Title: Compounds identified in an algae extract by LC-MS/MS

This sample is an extract of algal material that was shared among laboratories in an interlaboratory comparison of untargeted LC-MS/MS metabolomics, alongside a marine dissolved organic matter extract. Compounds were named by matching fragment spectra against reference libraries.

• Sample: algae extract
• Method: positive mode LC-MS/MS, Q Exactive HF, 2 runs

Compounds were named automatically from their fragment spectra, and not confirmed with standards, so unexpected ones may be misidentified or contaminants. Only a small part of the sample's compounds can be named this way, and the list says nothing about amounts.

5'-Deoxy-5'-(methylsulfinyl)adenosine: found in 2 of 2 runs; Dihydroactinidiolide: found in 2 of 2 runs; Glu-Tyr: found in 2 of 2 runs; Loliolide: found in 2 of 2 runs; N-Acetylmuramic acid: found in 2 of 2 runs; N-Acetylphenylalanine: found in 2 of 2 runs; N-Acetylglutamic acid: found in 1 of 2 runs.

Loliolide and dihydroactinidiolide come from the breakdown of carotenoid pigments, consistent with photosynthetic material. Other matches include small amino-acid derivatives such as N-acetylphenylalanine and the dipeptide Glu-Tyr, as well as an oxidized form of methylthioadenosine. N-acetylmuramic acid is a component of bacterial cell walls and may come from bacteria associated with the algae.